## SPBC211.03c – Uncharacterized protein C211.03, Schizosaccharomyces pombe

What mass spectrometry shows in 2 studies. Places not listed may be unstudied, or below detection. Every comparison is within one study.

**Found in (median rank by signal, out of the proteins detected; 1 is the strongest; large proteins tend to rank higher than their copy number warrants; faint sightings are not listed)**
• cultured cells: #1600 of 3600 (1 study)

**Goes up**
• phosphate-free medium for 8 h vs before starvation — Schizosaccharomyces pombe whole-cell lysates — 1.3-fold
• phosphate-free medium for 12 h vs before starvation — Schizosaccharomyces pombe whole-cell lysates — 1.4-fold
• phosphate-free medium for 24 h vs before starvation — Schizosaccharomyces pombe whole-cell lysates — 1.4-fold